== Glycine--tRNA ligase (GARS1), Canis lupus ==

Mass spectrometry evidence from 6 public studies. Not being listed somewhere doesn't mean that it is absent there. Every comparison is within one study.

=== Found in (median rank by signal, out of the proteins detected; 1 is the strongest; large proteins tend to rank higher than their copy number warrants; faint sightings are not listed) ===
  endothelial colony-forming cells — rank 580 of 7200 (1 study)
  MDCK cells (Canis lupus familiaris with Influenza A virus) — rank 420 of 1300 (1 study)
  SI-6 cells (Canis lupus familiaris with Influenza A virus) — rank 450 of 1300 (1 study)
  mammary tumor — rank 810 of 2000 (1 study)

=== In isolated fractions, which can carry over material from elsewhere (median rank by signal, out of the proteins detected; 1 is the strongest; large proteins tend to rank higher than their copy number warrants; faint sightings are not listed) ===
  dog uterine stromal cells, extracellular vesicles — rank 160 of 2200 (1 study)
  adipose-derived mesenchymal stem cells, culture medium — rank 120 of 580 (2 studies, 110 to 130)